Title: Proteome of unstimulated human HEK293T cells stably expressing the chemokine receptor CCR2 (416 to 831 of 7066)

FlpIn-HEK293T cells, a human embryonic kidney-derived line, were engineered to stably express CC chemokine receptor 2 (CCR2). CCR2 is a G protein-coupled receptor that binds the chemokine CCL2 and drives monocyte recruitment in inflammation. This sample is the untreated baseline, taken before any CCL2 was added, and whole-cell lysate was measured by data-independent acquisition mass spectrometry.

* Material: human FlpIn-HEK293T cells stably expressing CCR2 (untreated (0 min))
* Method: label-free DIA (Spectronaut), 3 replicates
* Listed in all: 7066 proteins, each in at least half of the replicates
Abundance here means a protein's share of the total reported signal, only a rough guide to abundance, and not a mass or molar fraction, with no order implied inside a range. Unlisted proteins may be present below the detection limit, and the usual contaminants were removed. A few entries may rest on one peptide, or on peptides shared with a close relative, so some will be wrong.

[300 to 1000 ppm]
Gene name	Accession	Description
ABRACL	Q9P1F3	Costars family protein ABRACL
ACAT1	P24752	Acetyl-CoA acetyltransferase, mitochondrial
ACAT2	Q9BWD1	Acetyl-CoA acetyltransferase, cytosolic
AHSA1	O95433	Activator of 90 kDa heat shock protein ATPase homolog 1
ANP32E	Q9BTT0	Acidic leucine-rich nuclear phosphoprotein 32 family member E
APEX1	P27695	DNA repair nuclease/redox regulator APEX1
API5	Q9BZZ5	Apoptosis inhibitor 5
ATAD3A	Q9NVI7	ATPase family AAA domain-containing protein 3A
ATP5MF	P56134	ATP synthase F(0) complex subunit f, mitochondrial
ATP5PD	O75947	ATP synthase peripheral stalk subunit d, mitochondrial
BOLA2	Q9H3K6	BolA-like protein 2
BSG	P35613	Basigin
CAPRIN1	Q14444	Caprin-1
CAPZA1	P52907	F-actin-capping protein subunit alpha-1
CBR3	O75828	Carbonyl reductase [NADPH] 3
CBX3	Q13185	Chromobox protein homolog 3
CDKN2A	P42771	Cyclin-dependent kinase inhibitor 2A
CDO1	Q16878	Cysteine dioxygenase type 1
COX6C	P09669	Cytochrome c oxidase subunit 6C
CSTB	P04080	Cystatin-B
CTPS1	P17812	CTP synthase 1
DDOST	P39656	Dolichyl-diphosphooligosaccharide--protein glycosyltransferase 48 kDa subunit
DHX15	O43143	ATP-dependent RNA helicase DHX15
DYNC1H1	Q14204	Cytoplasmic dynein 1 heavy chain 1
EBNA1BP2	Q99848	Probable rRNA-processing protein EBP2
EIF3B	P55884	Eukaryotic translation initiation factor 3 subunit B
EIF3D	O15371	Eukaryotic translation initiation factor 3 subunit D
EIF3F	O00303	Eukaryotic translation initiation factor 3 subunit F
EIF3K	Q9UBQ5	Eukaryotic translation initiation factor 3 subunit K
EIF4A3	P38919	Eukaryotic initiation factor 4A-III
EIF4H	Q15056	Eukaryotic translation initiation factor 4H
ENSA	O43768	Alpha-endosulfine
ESD	P10768	S-formylglutathione hydrolase
EZR	P15311	Ezrin
FARSA	Q9Y285	Phenylalanine--tRNA ligase alpha subunit
GDI1	P31150	Rab GDP dissociation inhibitor alpha
GLUD1	P00367	Glutamate dehydrogenase 1, mitochondrial
GOT1	P17174	Aspartate aminotransferase, cytoplasmic
H1-10	Q92522	Histone H1.10
HDGF	P51858	Hepatoma-derived growth factor
HMGB2	P26583	High mobility group protein B2
JPT2	Q9H910	Jupiter microtubule associated homolog 2
LAMP2	P13473	Lysosome-associated membrane glycoprotein 2
LARS1	Q9P2J5	Leucine--tRNA ligase, cytoplasmic
LMNA	P02545	Prelamin-A/C
LRPPRC	P42704	Leucine-rich PPR motif-containing protein, mitochondrial
MARS1	P56192	Methionine--tRNA ligase, cytoplasmic
MCM5	P33992	DNA replication licensing factor MCM5
MEX3D	Q86XN8	RNA-binding protein MEX3D
MT-CO2	P00403	Cytochrome c oxidase subunit 2
MTPN	P58546	Myotrophin
MYL6B	P14649	Myosin light chain 6B
NPEPPS	P55786	Puromycin-sensitive aminopeptidase
NUTF2	P61970	Nuclear transport factor 2
PAFAH1B2	P68402	Platelet-activating factor acetylhydrolase IB subunit alpha2
PCBD1	P61457	Pterin-4-alpha-carbinolamine dehydratase
PPP1CC	P36873	Serine/threonine-protein phosphatase PP1-gamma catalytic subunit
PRPF19	Q9UMS4	Pre-mRNA-processing factor 19
PRPF8	Q6P2Q9	Pre-mRNA-processing-splicing factor 8
PSMA7	O14818	Proteasome subunit alpha type-7
PSMC6	P62333	26S proteasome regulatory subunit 10B
QARS1	P47897	Glutamine--tRNA ligase
RBM39	Q14498	RNA-binding protein 39
RBM8A	Q9Y5S9	RNA-binding protein 8A
RCC1	P18754	Regulator of chromosome condensation
RNPS1	Q15287	RNA-binding protein with serine-rich domain 1
RPL10	P27635	Large ribosomal subunit protein uL16
RPL21	P46778	Large ribosomal subunit protein eL21
RPL39/RPL39P5	P62891	Large ribosomal subunit protein eL39
RSL1D1	O76021	Ribosomal L1 domain-containing protein 1
RTCB	Q9Y3I0	RNA-splicing ligase RtcB homolog
RUVBL2	Q9Y230	RuvB-like 2
SAFB2	Q14151	Scaffold attachment factor B2
SARS1	P49591	Serine--tRNA ligase, cytoplasmic
SF3A1	Q15459	Splicing factor 3A subunit 1
SFXN1	Q9H9B4	Sideroflexin-1
SNRPB	P14678	Small nuclear ribonucleoprotein-associated proteins B and B'
SNRPD2	P62316	Small nuclear ribonucleoprotein Sm D2
SSBP1	Q04837	Single-stranded DNA-binding protein, mitochondrial
STRAP	Q9Y3F4	Serine-threonine kinase receptor-associated protein
TFAM	Q00059	Transcription factor A, mitochondrial
TXNDC17	Q9BRA2	Thioredoxin domain-containing protein 17
UBE2M	P61081	NEDD8-conjugating enzyme Ubc12
USP5	P45974	Ubiquitin carboxyl-terminal hydrolase 5
VCL	P18206	Vinculin
YARS1	P54577	Tyrosine--tRNA ligase, cytoplasmic

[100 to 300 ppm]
Gene name	Accession	Description
AARS1	P49588	Alanine--tRNA ligase, cytoplasmic
ACADM	P11310	Medium-chain specific acyl-CoA dehydrogenase, mitochondrial
ACIN1	Q9UKV3	Apoptotic chromatin condensation inducer in the nucleus
ACO2	Q99798	Aconitate hydratase, mitochondrial
ACTR1A	P61163	Alpha-centractin
ACTR2	P61160	Actin-related protein 2
ACTR3	P61158	Actin-related protein 3
ADSS2	P30520	Adenylosuccinate synthetase isozyme 2
AIFM1	O95831	Apoptosis-inducing factor 1, mitochondrial
ALDH7A1	P49419	Alpha-aminoadipic semialdehyde dehydrogenase
ALDH9A1	P49189	4-trimethylaminobutyraldehyde dehydrogenase
ANP32B	Q92688	Acidic leucine-rich nuclear phosphoprotein 32 family member B
ANXA11	P50995	Annexin A11
ANXA7	P20073	Annexin A7
ARL3	P36405	ADP-ribosylation factor-like protein 3
ATP2A2	P16615	Sarcoplasmic/endoplasmic reticulum calcium ATPase 2
ATP5F1C	P36542	ATP synthase F(1) complex subunit gamma, mitochondrial
ATP6V1B2	P21281	V-type proton ATPase subunit B, brain isoform
ATP6V1E1	P36543	V-type proton ATPase subunit E 1
ATXN10	Q9UBB4	Ataxin-10
ATXN2L	Q8WWM7	Ataxin-2-like protein
BAG2	O95816	BAG family molecular chaperone regulator 2
BAG6	P46379	Large proline-rich protein BAG6
BANF1	O75531	Barrier-to-autointegration factor
BLMH	Q13867	Bleomycin hydrolase
BLVRB	P30043	Flavin reductase (NADPH)
BUB3	O43684	Mitotic checkpoint protein BUB3
CA2	P00918	Carbonic anhydrase 2
CAP1	Q01518	Adenylyl cyclase-associated protein 1
CAPN2	P17655	Calpain-2 catalytic subunit
CAPNS1	P04632	Calpain small subunit 1
CARHSP1	Q9Y2V2	Calcium-regulated heat-stable protein 1
CCAR2	Q8N163	Cell cycle and apoptosis regulator protein 2
CCT6B	Q92526	T-complex protein 1 subunit zeta-2
CDC37	Q16543	Hsp90 co-chaperone Cdc37
CDC5L	Q99459	Cell division cycle 5-like protein
CEP85L	Q5SZL2	Centrosomal protein of 85 kDa-like
CHKB	Q9Y259	Choline/ethanolamine kinase
CHORDC1	Q9UHD1	Cysteine and histidine-rich domain-containing protein 1
CISD2	Q8N5K1	CDGSH iron-sulfur domain-containing protein 2
CKMT1A	P12532	Creatine kinase U-type, mitochondrial
CLNS1A	P54105	Methylosome subunit pICln
CLTA	P09496	Clathrin light chain A
CMPK1	P30085	UMP-CMP kinase
CNDP2	Q96KP4	Cytosolic non-specific dipeptidase
CNN3	Q15417	Calponin-3
CNPY2	Q9Y2B0	Protein canopy homolog 2
COPA	P53621	Coatomer subunit alpha
COPB1	P53618	Coatomer subunit beta
COPS3	Q9UNS2	COP9 signalosome complex subunit 3
CORO1C	Q9ULV4	Coronin-1C
COX4I1	P13073	Cytochrome c oxidase subunit 4 isoform 1, mitochondrial
COX5A	P20674	Cytochrome c oxidase subunit 5A, mitochondrial
COX5B	P10606	Cytochrome c oxidase subunit 5B, mitochondrial
COX6B1	P14854	Cytochrome c oxidase subunit 6B1
CRKL	P46109	Crk-like protein
CROCC	Q5TZA2	Rootletin
CSNK2A1	P68400	Casein kinase II subunit alpha
CSNK2B	P67870	Casein kinase II subunit beta
CTBP1	Q13363	C-terminal-binding protein 1
CTTN	Q14247	Src substrate cortactin
CUTA	O60888	Protein CutA
CYC1	P08574	Cytochrome c1, heme protein, mitochondrial
DAD1	P61803	Dolichyl-diphosphooligosaccharide--protein glycosyltransferase subunit DAD1
DBI	P07108	Acyl-CoA-binding protein
DCTPP1	Q9H773	dCTP pyrophosphatase 1
DDAH1	O94760	N(G),N(G)-dimethylarginine dimethylaminohydrolase 1
DDB1	Q16531	DNA damage-binding protein 1
DDT	P30046	D-dopachrome decarboxylase
DDX18	Q9NVP1	ATP-dependent RNA helicase DDX18
DDX46	Q7L014	Probable ATP-dependent RNA helicase DDX46
DDX6	P26196	Probable ATP-dependent RNA helicase DDX6
DENR	O43583	Density-regulated protein
DIAPH1	O60610	Protein diaphanous homolog 1
DLD	P09622	Dihydrolipoyl dehydrogenase, mitochondrial
DLST	P36957	Dihydrolipoyllysine-residue succinyltransferase component of 2-oxoglutarate dehydrogenase complex, mitochondrial
DNM1	Q05193	Dynamin-1
DNM1L	O00429	Dynamin-1-like protein
DNPH1	O43598	5-hydroxymethyl-dUMP N-hydrolase
DPYSL2	Q16555	Dihydropyrimidinase-related protein 2
DRG1	Q9Y295	Developmentally-regulated GTP-binding protein 1
DTYMK	P23919	Thymidylate kinase
DUT	P33316	Deoxyuridine 5'-triphosphate nucleotidohydrolase, mitochondrial
DYNLRB1	Q9NP97	Dynein light chain roadblock-type 1
EBP	Q15125	3-beta-hydroxysteroid-Delta(8),Delta(7)-isomerase
ECH1	Q13011	Delta(3,5)-Delta(2,4)-dienoyl-CoA isomerase, mitochondrial
ECHS1	P30084	Enoyl-CoA hydratase, mitochondrial
EDF1	O60869	Endothelial differentiation-related factor 1
EEF1A2	Q05639	Elongation factor 1-alpha 2
EIF1	P41567	Eukaryotic translation initiation factor 1
EIF1B	O60739	Eukaryotic translation initiation factor 1b
EIF2S1	P05198	Eukaryotic translation initiation factor 2 subunit 1
EIF2S2	P20042	Eukaryotic translation initiation factor 2 subunit 2
EIF2S3	P41091	Eukaryotic translation initiation factor 2 subunit 3
EIF3E	P60228	Eukaryotic translation initiation factor 3 subunit E
EIF3H	O15372	Eukaryotic translation initiation factor 3 subunit H
EIF3J	O75822	Eukaryotic translation initiation factor 3 subunit J
EIF3L	Q9Y262	Eukaryotic translation initiation factor 3 subunit L
EIF4B	P23588	Eukaryotic translation initiation factor 4B
EIF4G2	P78344	Eukaryotic translation initiation factor 4 gamma 2
EIF4G3	O43432	Eukaryotic translation initiation factor 4 gamma 3
EIF5	P55010	Eukaryotic translation initiation factor 5
EIF6	P56537	Eukaryotic translation initiation factor 6
ELOB	Q15370	Elongin-B
EMD	P50402	Emerin
ENAH	Q8N8S7	Protein enabled homolog
EPRS1	P07814	Bifunctional glutamate/proline--tRNA ligase
ERLIN2	O94905	Erlin-2
ERP29	P30040	Endoplasmic reticulum resident protein 29
ERP44	Q9BS26	Endoplasmic reticulum resident protein 44
ETFA	P13804	Electron transfer flavoprotein subunit alpha, mitochondrial
FARSB	Q9NSD9	Phenylalanine--tRNA ligase beta subunit
FDPS	P14324	Farnesyl pyrophosphate synthase
FLNB	O75369	Filamin-B
FSCN1	Q16658	Fascin
GARS1	P41250	Glycine--tRNA ligase
GCN1	Q92616	Stalled ribosome sensor GCN1
GLOD4	Q9HC38	Glyoxalase domain-containing protein 4
GNL3	Q9BVP2	Guanine nucleotide-binding protein-like 3
GRWD1	Q9BQ67	Glutamate-rich WD repeat-containing protein 1
GSPT2	Q8IYD1	Eukaryotic peptide chain release factor GTP-binding subunit ERF3B
GSR	P00390	Glutathione reductase, mitochondrial
H2AC21	Q8IUE6	Histone H2A type 2-B
HADH	Q16836	Hydroxyacyl-coenzyme A dehydrogenase, mitochondrial
HADHA	P40939	Trifunctional enzyme subunit alpha, mitochondrial
HADHB	P55084	Trifunctional enzyme subunit beta, mitochondrial
HARS1	P12081	Histidine--tRNA ligase, cytoplasmic
HAT1	O14929	Histone acetyltransferase type B catalytic subunit
HDGFL2	Q7Z4V5	Hepatoma-derived growth factor-related protein 2
HDLBP	Q00341	Vigilin
HID1	Q8IV36	Protein HID1
HK1	P19367	Hexokinase-1
HLA-A	P04439	HLA class I histocompatibility antigen, A alpha chain
HMGB3	O15347	High mobility group protein B3
HNRNPA0	Q13151	Heterogeneous nuclear ribonucleoprotein A0
HNRNPUL1	Q9BUJ2	Heterogeneous nuclear ribonucleoprotein U-like protein 1
HNRNPUL2	Q1KMD3	Heterogeneous nuclear ribonucleoprotein U-like protein 2
HSD17B4	P51659	Peroxisomal multifunctional enzyme type 2
HUWE1	Q7Z6Z7	E3 ubiquitin-protein ligase HUWE1
HYOU1	Q9Y4L1	Hypoxia up-regulated protein 1
IARS1	P41252	Isoleucine--tRNA ligase, cytoplasmic
IDH3A	P50213	Isocitrate dehydrogenase [NAD] subunit alpha, mitochondrial
IMMT	Q16891	MICOS complex subunit MIC60
IPO4	Q8TEX9	Importin-4
IPO7	O95373	Importin-7
IPO9	Q96P70	Importin-9
IQGAP1	P46940	Ras GTPase-activating-like protein IQGAP1
IRGQ	Q8WZA9	Immunity-related GTPase family Q protein
ITPRIP	Q8IWB1	Inositol 1,4,5-trisphosphate receptor-interacting protein
JPT1	Q9UK76	Jupiter microtubule associated homolog 1
KARS1	Q15046	Lysine--tRNA ligase
KCTD12	Q96CX2	BTB/POZ domain-containing protein KCTD12
KIF5B	P33176	Kinesin-1 heavy chain
KLC1	Q07866	Kinesin light chain 1
KPNA6	O60684	Importin subunit alpha-7
KRT18	P05783	Keratin, type I cytoskeletal 18
KRT19	P08727	Keratin, type I cytoskeletal 19
LARP1	Q6PKG0	La-related protein 1
LMAN2	Q12907	Vesicular integral-membrane protein VIP36
LMNB2	Q03252	Lamin-B2
LRRC47	Q8N1G4	Leucine-rich repeat-containing protein 47
LUC7L2	Q9Y383	Putative RNA-binding protein Luc7-like 2
MAGOHB	Q96A72	Protein mago nashi homolog 2
MAPK1	P28482	Mitogen-activated protein kinase 1
MAPRE1	Q15691	Microtubule-associated protein RP/EB family member 1
MARCKS	P29966	Myristoylated alanine-rich C-kinase substrate
MCM2	P49736	DNA replication licensing factor MCM2
MCM6	Q14566	DNA replication licensing factor MCM6
MKI67	P46013	Proliferation marker protein Ki-67
MRTO4	Q9UKD2	mRNA turnover protein 4 homolog
MYBBP1A	Q9BQG0	Myb-binding protein 1A
MYG1	Q9HB07	MYG1 exonuclease
MYH14	Q7Z406	Myosin-14
NAA15	Q9BXJ9	N-alpha-acetyltransferase 15, NatA auxiliary subunit
NAMPT	P43490	Nicotinamide phosphoribosyltransferase
NANS	Q9NR45	N-acetylneuraminate-9-phosphate synthase
NAXE	Q8NCW5	NAD(P)H-hydrate epimerase
NEDD8	Q15843	Ubiquitin-like protein NEDD8
NMT1	P30419	Glycylpeptide N-tetradecanoyltransferase 1
NOLC1	Q14978	Nucleolar and coiled-body phosphoprotein 1
NOP2	P46087	28S rRNA (cytosine(4447)-C(5))-methyltransferase
NPM3	O75607	Nucleoplasmin-3
NUDT21	O43809	Cleavage and polyadenylation specificity factor subunit 5
NUDT5	Q9UKK9	ADP-sugar pyrophosphatase
OTUB1	Q96FW1	Ubiquitin thioesterase OTUB1
PABPC4	Q13310	Polyadenylate-binding protein 4
PABPN1	Q86U42	Polyadenylate-binding protein 2
PAFAH1B3	Q15102	Platelet-activating factor acetylhydrolase IB subunit alpha1
PDCD2L	Q9BRP1	Programmed cell death protein 2-like
PDCD6	O75340	Programmed cell death protein 6
PDCD6IP	Q8WUM4	Programmed cell death 6-interacting protein
PDCL3	Q9H2J4	Phosducin-like protein 3
PDHA1	P08559	Pyruvate dehydrogenase E1 component subunit alpha, somatic form, mitochondrial
PDHB	P11177	Pyruvate dehydrogenase E1 component subunit beta, mitochondrial
PDLIM1	O00151	PDZ and LIM domain protein 1
PEPD	P12955	Xaa-Pro dipeptidase
PFDN1	O60925	Prefoldin subunit 1
PFDN5	Q99471	Prefoldin subunit 5
PFDN6	O15212	Prefoldin subunit 6
PFKP	Q01813	ATP-dependent 6-phosphofructokinase, platelet type
PGAM5	Q96HS1	Serine/threonine-protein phosphatase PGAM5, mitochondrial
PGLS	O95336	6-phosphogluconolactonase
PIN4	Q9Y237	Peptidyl-prolyl cis-trans isomerase NIMA-interacting 4
PITPNB	P48739	Phosphatidylinositol transfer protein beta isoform
PLS3	P13797	Plastin-3
PNN	Q9H307	Pinin
PPIF	P30405	Peptidyl-prolyl cis-trans isomerase F, mitochondrial
PPM1G	O15355	Protein phosphatase 1G
PPP2R2A	P63151	Serine/threonine-protein phosphatase 2A 55 kDa regulatory subunit B alpha isoform
PRDX5	P30044	Peroxiredoxin-5, mitochondrial
PRMT1	Q99873	Protein arginine N-methyltransferase 1
PRMT5	O14744	Protein arginine N-methyltransferase 5
PRPS1	P60891	Ribose-phosphate pyrophosphokinase 1
PSAP	P07602	Prosaposin
PSAT1	Q9Y617	Phosphoserine aminotransferase
PSIP1	O75475	PC4 and SFRS1-interacting protein
PSMA3	P25788	Proteasome subunit alpha type-3
PSMA6	P60900	Proteasome subunit alpha type-6
PSMB1	P20618	Proteasome subunit beta type-1
PSMB5	P28074	Proteasome subunit beta type-5
PSMC1	P62191	26S proteasome regulatory subunit 4
PSMC2	P35998	26S proteasome regulatory subunit 7
PSMC4	P43686	26S proteasome regulatory subunit 6B
PSMC5	P62195	26S proteasome regulatory subunit 8
PSMD1	Q99460	26S proteasome non-ATPase regulatory subunit 1
PSMD11	O00231	26S proteasome non-ATPase regulatory subunit 11
PSMD12	O00232	26S proteasome non-ATPase regulatory subunit 12
PSMD3	O43242	26S proteasome non-ATPase regulatory subunit 3
PSMD6	Q15008	26S proteasome non-ATPase regulatory subunit 6
PSMD7	P51665	26S proteasome non-ATPase regulatory subunit 7
PSME1	Q06323	Proteasome activator complex subunit 1
PSME3	P61289	Proteasome activator complex subunit 3
PSMF1	Q92530	Proteasome inhibitor PI31 subunit
PSPC1	Q8WXF1	Paraspeckle component 1
PUF60	Q9UHX1	Poly(U)-binding-splicing factor PUF60
RAB10	P61026	Ras-related protein Rab-10
RAB11A	P62491	Ras-related protein Rab-11A
RALY	Q9UKM9	RNA-binding protein Raly
RAP1B	P61224	Ras-related protein Rap-1b
RBM3	P98179	RNA-binding protein 3
RBM4B	Q9BQ04	RNA-binding protein 4B
RHOA	P61586	Transforming protein RhoA
RNH1	P13489	Ribonuclease inhibitor
RNPEP	Q9H4A4	Aminopeptidase B
RPA1	P27694	Replication protein A 70 kDa DNA-binding subunit
RPA2	P15927	Replication protein A 32 kDa subunit
RPA3	P35244	Replication protein A 14 kDa subunit
RPL28	P46779	Large ribosomal subunit protein eL28
RPL30	P62888	Large ribosomal subunit protein eL30
RPL35	P42766	Large ribosomal subunit protein uL29
RPS14	P62263	Small ribosomal subunit protein uS11
RPS24	P62847	Small ribosomal subunit protein eS24
RPS27	P42677	Small ribosomal subunit protein eS27
RPS29	P62273	Small ribosomal subunit protein uS14
RRP1	P56182	Ribosomal RNA processing protein 1 homolog A
RTN4	Q9NQC3	Reticulon-4
RTRAF	Q9Y224	RNA transcription, translation and transport factor protein
SAFB	Q15424	Scaffold attachment factor B1
SAP18	O00422	Histone deacetylase complex subunit SAP18
SAR1A	Q9NR31	Small COPII coat GTPase SAR1A
SCAMP3	O14828	Secretory carrier-associated membrane protein 3
SEC22B	O75396	Vesicle-trafficking protein SEC22b
SEC23A	Q15436	Protein transport protein Sec23A
SEPTIN7	Q16181	Septin-7
SERPINH1	P50454	Serpin H1
SF1	Q15637	Splicing factor 1
SF3B1	O75533	Splicing factor 3B subunit 1
SF3B2	Q13435	Splicing factor 3B subunit 2
SF3B3	Q15393	Splicing factor 3B subunit 3
SGTA	O43765	Small glutamine-rich tetratricopeptide repeat-containing protein alpha
SMC1A	Q14683	Structural maintenance of chromosomes protein 1A
SNRNP200	O75643	U5 small nuclear ribonucleoprotein 200 kDa helicase
SNRPA	P09012	U1 small nuclear ribonucleoprotein A
SNRPD1	P62314	Small nuclear ribonucleoprotein Sm D1
SNX3	O60493	Sorting nexin-3
SRP14	P37108	Signal recognition particle 14 kDa protein
SRP9	P49458	Signal recognition particle 9 kDa protein
SRRM2	Q9UQ35	Serine/arginine repetitive matrix protein 2
SRRT	Q9BXP5	Serrate RNA effector molecule homolog
SRSF11	Q05519	Serine/arginine-rich splicing factor 11
SSR1	P43307	Translocon-associated protein subunit alpha
STAU1	O95793	Double-stranded RNA-binding protein Staufen homolog 1
STOML2	Q9UJZ1	Stomatin-like protein 2, mitochondrial
STT3A	P46977	Dolichyl-diphosphooligosaccharide--protein glycosyltransferase subunit STT3A
SUGT1	Q9Y2Z0	Protein SGT1 homolog
SUMO1	P63165	Small ubiquitin-related modifier 1
SUPT16H	Q9Y5B9	FACT complex subunit SPT16
SUPT4H1	P63272	Transcription elongation factor SPT4
SYAP1	Q96A49	Synapse-associated protein 1
SYNE2	Q8WXH0	Nesprin-2
SYPL1	Q16563	Synaptophysin-like protein 1
TARDBP	Q13148	TAR DNA-binding protein 43
TCERG1	O14776	Transcription elongation regulator 1
TCOF1	Q13428	Treacle protein
THRAP3	Q9Y2W1	Thyroid hormone receptor-associated protein 3
TLN1	Q9Y490	Talin-1
TMEM109	Q9BVC6	Voltage-gated monoatomic cation channel TMEM109
TNPO1	Q92973	Transportin-1
TOMM22	Q9NS69	Mitochondrial import receptor subunit TOM22 homolog
TOP2A	P11388	DNA topoisomerase 2-alpha
TPD52L2	O43399	Tumor protein D54
TRIM6	Q9C030	Tripartite motif-containing protein 6
TRMT112	Q9UI30	Multifunctional methyltransferase subunit TRM112-like protein
TTC1	Q99614	Tetratricopeptide repeat protein 1
TTLL12	Q14166	Tubulin--tyrosine ligase-like protein 12
TUBA1C	Q9BQE3	Tubulin alpha-1C chain
TUBG1	P23258	Tubulin gamma-1 chain
TXNDC5	Q8NBS9	Thioredoxin domain-containing protein 5
TXNL1	O43396	Thioredoxin-like protein 1
U2AF1	Q01081	Splicing factor U2AF 35 kDa subunit
UBAP2L	Q14157	Ubiquitin-associated protein 2-like
UBE2D3	P61077	Ubiquitin-conjugating enzyme E2 D3
UBE2K	P61086	Ubiquitin-conjugating enzyme E2 K
UBQLN4	Q9NRR5	Ubiquilin-4
UFC1	Q9Y3C8	Ubiquitin-fold modifier-conjugating enzyme 1
UQCRC1	P31930	Cytochrome b-c1 complex subunit 1, mitochondrial
UQCRC2	P22695	Cytochrome b-c1 complex subunit 2, mitochondrial
UQCRFS1	P47985	Cytochrome b-c1 complex subunit Rieske, mitochondrial
UROD	P06132	Uroporphyrinogen decarboxylase
USP14	P54578	Ubiquitin carboxyl-terminal hydrolase 14
VARS1	P26640	Valine--tRNA ligase
VAT1	Q99536	Synaptic vesicle membrane protein VAT-1 homolog
VBP1	P61758	Prefoldin subunit 3
VDAC3	Q9Y277	Non-selective voltage-gated ion channel VDAC3
VMA21	Q3ZAQ7	Vacuolar ATPase assembly integral membrane protein VMA21
VRK1	Q99986	Serine/threonine-protein kinase VRK1
WDR1	O75083	WD repeat-containing protein 1
XPO1	O14980	Exportin-1
XRN2	Q9H0D6	5'-3' exoribonuclease 2
ZNF207	O43670	BUB3-interacting and GLEBS motif-containing protein ZNF207